BACC1 BPTF-associated chromatin complex component 1, Bos taurus

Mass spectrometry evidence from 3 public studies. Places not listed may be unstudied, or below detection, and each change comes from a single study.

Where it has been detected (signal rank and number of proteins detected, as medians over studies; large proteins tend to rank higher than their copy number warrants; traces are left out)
testis | #1500 of 4400 (1 study)
arcuate nucleus | #2500 of 4300 (1 study)

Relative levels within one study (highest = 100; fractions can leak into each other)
endometrium decellularized extracellular matrix 100, oviduct decellularized extracellular matrix 76, ovarian cortex decellularized extracellular matrix 51, ovarian medulla decellularized extracellular matrix 39